Title: NAE 17:2

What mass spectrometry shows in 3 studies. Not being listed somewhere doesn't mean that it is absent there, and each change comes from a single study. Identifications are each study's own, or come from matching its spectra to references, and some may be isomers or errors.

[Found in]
head (Drosophila melanogaster)	1 study
feces (Mus musculus)	1 study
lung (Mus musculus)	1 study